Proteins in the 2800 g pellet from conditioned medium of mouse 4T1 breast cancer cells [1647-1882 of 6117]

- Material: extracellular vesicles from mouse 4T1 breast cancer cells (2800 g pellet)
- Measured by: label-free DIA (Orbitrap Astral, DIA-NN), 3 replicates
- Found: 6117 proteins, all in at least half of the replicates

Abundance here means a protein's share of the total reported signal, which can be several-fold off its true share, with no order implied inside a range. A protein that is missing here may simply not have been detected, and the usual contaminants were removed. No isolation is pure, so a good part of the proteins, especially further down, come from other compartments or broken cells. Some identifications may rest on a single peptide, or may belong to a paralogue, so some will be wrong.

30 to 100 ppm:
Phospholipid-transporting ATPase ABCA3 (Abca3); ATP-dependent translocase ABCB1 (Abcb1b); Broad substrate specificity ATP-binding cassette transporter ABCG2 (Abcg2); Costars family protein ABRACL (Abracl); Angiotensin-converting enzyme (Ace); Lysophosphatidic acid phosphatase type 6 (Acp6); Beta-centractin (Actr1b); N(4)-(beta-N-acetylglucosaminyl)-L-asparaginase (Aga); 1-acyl-sn-glycerol-3-phosphate acyltransferase alpha (Agpat1); Agrin (Agrn); Aldo-keto reductase family 1 member A1 (Akr1a1); Dol-P-Glc:Glc(2)Man(9)GlcNAc(2)-PP-Dol alpha-1,2-glucosyltransferase (Alg10b); Dolichyl pyrophosphate Glc1Man9GlcNAc2 alpha-1,3-glucosyltransferase (Alg8); Alpha-1,2-mannosyltransferase ALG9 (Alg9); Anaphase-promoting complex subunit 1 (Anapc1); Rabankyrin-5 (Ankfy1); Mineralization regulator ANKH (Ankh); AP-2 complex subunit alpha-2 (Ap2a2).
Argininosuccinate lyase (Asl); Probable phospholipid-transporting ATPase IIB (Atp9b); Branched-chain-amino-acid aminotransferase, mitochondrial (Bcat2); eIF5-mimic protein 2 (Bzw1); Calcium-binding protein 39 (Cab39); Probable cysteine--tRNA ligase, mitochondrial (Cars2); CD2-associated protein (Cd2ap); Cysteine-rich hydrophobic domain-containing protein 2 (Chic2); Charged multivesicular body protein 7 (Chmp7); Cytoskeleton-associated protein 5 (Ckap5); ATP-dependent Clp protease proteolytic subunit, mitochondrial (Clpp); Putative lipid scramblase CLPTM1 (Clptm1); Clathrin light chain A (Clta); CCHC-type zinc finger nucleic acid binding protein (Cnbp); Cytosolic non-specific dipeptidase (Cndp2); Protein cornichon homolog 4 (Cnih4); Calponin-3 (Cnn3); CCR4-NOT transcription complex subunit 7 (Cnot7).
COMM domain-containing protein 10 (Commd10); Coatomer subunit gamma-2 (Copg2); COP9 signalosome complex subunit 3 (Cops3); COP9 signalosome complex subunit 6 (Cops6); Ubiquinone biosynthesis monooxygenase COQ6, mitochondrial (Coq6); Heme A synthase COX15 (Cox15); Oxygen-dependent coproporphyrinogen-III oxidase, mitochondrial (Cpox); Cleavage and polyadenylation specificity factor subunit 6 (Cpsf6); Cystatin-B (Cstb); C-terminal-binding protein 2 (Ctbp2); Catenin delta-1 (Ctnnd1); Lysosomal protective protein (Ctsa); Dipeptidyl peptidase 1 (Ctsc); Cullin-1 (Cul1); m7GpppX diphosphatase (Dcps); Density-regulated protein (Denr); GATOR1 complex protein DEPDC5 (Depdc5); Deoxyribose-phosphate aldolase (Dera).
Dehydrogenase/reductase SDR family member 1 (Dhrs1); ATP-dependent RNA helicase DHX30 (Dhx30); Protein diaphanous homolog 1 (Diaph1); H/ACA ribonucleoprotein complex subunit DKC1 (Dkc1); Dynamin-2 (Dnm2); Dynamin-binding protein (Dnmbp); Desmoglein-2 (Dsg2); Dystonin (Dst); EF-hand domain-containing protein D2 (Efhd2); Eukaryotic translation initiation factor 5B (Eif5b); ER membrane protein complex subunit 10 (Emc10); Echinoderm microtubule-associated protein-like 2 (Eml2); Ephrin type-A receptor 2 (Epha2); Epidermal growth factor receptor kinase substrate 8-like protein 2 (Eps8l2); Receptor tyrosine-protein kinase erbB-2 (Erbb2); Ergosterol biosynthetic protein 28 homolog (Erg28); Endoplasmic reticulum-Golgi intermediate compartment protein 2 (Ergic2); Electron transfer flavoprotein subunit alpha, mitochondrial (Etfa).
RNA-binding protein EWS (Ewsr1); NADPH:adrenodoxin oxidoreductase, mitochondrial (Fdxr); Fibroblast growth factor-binding protein 1 (Fgfbp1); Tissue alpha-L-fucosidase (Fuca1); FXYD domain-containing ion transport regulator 5 (Fxyd5); Large ribosomal subunit protein mL64 (Gadd45gip1); Geranylgeranyl pyrophosphate synthase (Ggps1); Alpha-galactosidase A (Gla); Dihydroxyacetone phosphate acyltransferase (Gnpat); Golgin subfamily A member 4 (Golga4); Golgi integral membrane protein 4 (Golim4); Golgi SNAP receptor complex member 1 (Gosr1); Phospholipid hydroperoxide glutathione peroxidase GPX4 (Gpx4); Glutamate receptor ionotropic, NMDA 3B (Grin3b); Gasdermin-D (Gsdmd); Histocompatibility antigen 60b (H60b); GDH/6PGL endoplasmic bifunctional protein (H6pd); Trifunctional enzyme subunit alpha, mitochondrial (Hadha).
Histidine--tRNA ligase, mitochondrial (Hars2); Heterogeneous nuclear ribonucleoprotein H (Hnrnph1); Heterogeneous nuclear ribonucleoprotein L (Hnrnpl); Interferon-related developmental regulator 2 (Ifrd2); Immunity-related GTPase family M protein 1 (Irgm1); T-cell immunomodulatory protein (Itfg1); Integral membrane protein 2B (Itm2b); Protein JTB (Jtb); Kin of IRRE-like protein 1 (Kirrel1); Ragulator complex protein LAMTOR2 (Lamtor2); Galectin-3-binding protein (Lgals3bp); Alpha-2-macroglobulin receptor-associated protein (Lrpap1); U6 snRNA-associated Sm-like protein LSm3 (Lsm3); Acyl-protein thioesterase 1 (Lypla1); Endoplasmic reticulum mannosyl-oligosaccharide 1,2-alpha-mannosidase (Man1b1); Mitogen-activated protein kinase 13 (Mapk13); Malignant T-cell-amplified sequence 1 (Mcts1); Protein MEMO1 (Memo1).
LRP chaperone MESD (Mesd); Melanoma inhibitory activity protein 2 (Mia2); Protein MMS22-like (Mms22l); Motile sperm domain-containing protein 2 (Mospd2); Large ribosomal subunit protein bL21m (Mrpl21); Large ribosomal subunit protein uL22m (Mrpl22); Large ribosomal subunit protein mL38 (Mrpl38); Large ribosomal subunit protein mL39 (Mrpl39); Small ribosomal subunit protein uS15m (Mrps15); Serine/threonine-protein kinase mTOR (Mtor); MYG1 exonuclease (Myg1); Unconventional myosin-Ib (Myo1b); Unconventional myosin-Ic (Myo1c); N-alpha-acetyltransferase 50 (Naa50); Protein NDRG3 (Ndrg3); NADH dehydrogenase [ubiquinone] 1 beta subcomplex subunit 2, mitochondrial (Ndufb2); Nuclear factor 1 B-type (Nfib); Nucleolar protein 56 (Nop56).
NPC intracellular cholesterol transporter 1 (Npc1); Nucleoplasmin-3 (Npm3); Nardilysin (Nrdc); Nurim (Nrm); Nuclear pore complex protein Nup214 (Nup214); Occludin (Ocln); Protein OS-9 (Os9); Protein kinase C and casein kinase II substrate protein 3 (Pacsin3); Serine/threonine-protein kinase PAK 2 (Pak2); Peptidyl-glycine alpha-amidating monooxygenase (Pam); Protein PBDC1 (Pbdc1); Protein-L-isoaspartate(D-aspartate) O-methyltransferase (Pcmt1); Pyruvate dehydrogenase protein X component, mitochondrial (Pdhx); PDZ and LIM domain protein 5 (Pdlim5); Prefoldin subunit 6 (Pfdn6); ATP-dependent 6-phosphofructokinase, platelet type (Pfkp); Type 1 phosphatidylinositol 4,5-bisphosphate 4-phosphatase (Pip4p1); Plakophilin-3 (Pkp3).
Platelet-activating factor acetylhydrolase (Pla2g7); Procollagen-lysine,2-oxoglutarate 5-dioxygenase 2 (Plod2); Calcium-independent phospholipase A2-gamma (Pnpla8); Protein O-glucosyltransferase 1 (Poglut1); Serine/threonine-protein phosphatase 2A 56 kDa regulatory subunit epsilon isoform (Ppp2r5e); Serine/threonine-protein phosphatase 6 regulatory subunit 3 (Ppp6r3); cAMP-dependent protein kinase type II-alpha regulatory subunit (Prkar2a); Pre-mRNA-processing factor 40 homolog A (Prpf40a); Pre-mRNA-processing factor 6 (Prpf6); Presenilin-1 (Psen1); Focal adhesion kinase 1 (Ptk2); Tyrosine-protein phosphatase non-receptor type 11 (Ptpn11); Tyrosine-protein phosphatase non-receptor type 9 (Ptpn9); Ras-related protein Rab-27A (Rab27a); Ras-related protein Rab-34 (Rab34); Ras-related protein Rab-35 (Rab35); Ras-related protein Rab-8B (Rab8b); Double-strand-break repair protein rad21 homolog (Rad21).
Ras-related protein Rap-1A (Rap1a); RB1-inducible coiled-coil protein 1 (Rb1cc1); Reticulophagy regulator 2 (Retreg2); Reactive oxygen species modulator 1 (Romo1); Ras-related GTP-binding protein C (Rragc); Ras-related protein R-Ras2 (Rras2); Ribosome-binding protein 1 (Rrbp1); Ras suppressor protein 1 (Rsu1); RNA transcription, translation and transport factor protein (RTRAF); RUN and FYVE domain-containing protein 1 (Rufy1); Protein S100-A13 (S100a13); Protein S100-A14 (S100a14); Secretory carrier-associated membrane protein 1 (Scamp1); Scinderin (Scin); SCY1-like protein 2 (Scyl2); Protein transport protein Sec16A (Sec16a); Protein transport protein Sec31A (Sec31a); Serine incorporator 2 (Serinc2).
Splicing factor 3A subunit 3 (Sf3a3); Splicing factor 3B subunit 4 (Sf3b4); Adapter Sh3bgrl (Sh3bgrl); Protein shisa-4 (Shisa4); Superkiller complex protein 8 (Skic8); Natural resistance-associated macrophage protein 2 (Slc11a2); Mitochondrial carnitine/acylcarnitine carrier protein (Slc25a20); CMP-sialic acid transporter (Slc35a1); Sodium-coupled neutral amino acid transporter 7 (Slc38a7); Solute carrier family 49 member 4 (Slc49a4); Sodium-dependent multivitamin transporter (Slc5a6); High affinity cationic amino acid transporter 1 (Slc7a1); Small nuclear ribonucleoprotein F (Snrpf); Sorting nexin-1 (Snx1); Protein spinster homolog 1 (Spns1); Signal recognition particle subunit SRP54 (Srp54); Lupus La protein homolog (Ssb); CMP-N-acetylneuraminate-beta-galactosamide-alpha-2,3-sialyltransferase 4 (St3gal4).
Stathmin (Stmn1); Syntaxin-12 (Stx12); Syntaxin-7 (Stx7); Syntaxin-binding protein 3 (Stxbp3); SUN domain-containing protein 1 (Sun1); Synaptogyrin-2 (Syngr2); Antigen peptide transporter 1 (Tap1); Testin (Tes); Mitochondrial import inner membrane translocase subunit Tim10 (Timm10); Mitochondrial import inner membrane translocase subunit Tim10 B (Timm10b); Mitochondrial import inner membrane translocase subunit Tim13 (Timm13); Mitochondrial import inner membrane translocase subunit Tim21 (Timm21); Mitochondrial import inner membrane translocase subunit Tim8 A (Timm8a1); Tight junction protein 1 (Tjp1); Transmembrane emp24 domain-containing protein 3 (Tmed3); Transmembrane protein 161B (Tmem161b); Transmembrane protein 19 (Tmem19); Dolichyl-diphosphooligosaccharide--protein glycosyltransferase subunit TMEM258 (Tmem258).
Thioredoxin-related transmembrane protein 2 (Tmx2); Transportin-3 (Tnpo3); E3 ubiquitin/ISG15 ligase TRIM25 (Trim25); Tumor protein p53-inducible protein 11 (Trp53i11); Tumor susceptibility gene 101 protein (Tsg101); Tetraspanin-14 (Tspan14); Tetraspanin-9 (Tspan9); Protein tweety homolog 3 (Ttyh3); SUMO-activating enzyme subunit 2 (Uba2); Ubiquilin-1 (Ubqln1); Protein unc-80 homolog (Unc80); General vesicular transport factor p115 (Uso1); Ubiquitin carboxyl-terminal hydrolase 10 (Usp10); Ubiquitin carboxyl-terminal hydrolase 24 (Usp24); Ubiquitin carboxyl-terminal hydrolase 9X (Usp9x); Intermembrane lipid transfer protein VPS13A (Vps13a); Vacuolar protein-sorting-associated protein 25 (Vps25); Xaa-Pro aminopeptidase 3 (Xpnpep3).
Protein YIF1B (Yif1b); BUB3-interacting and GLEBS motif-containing protein ZNF207 (Znf207).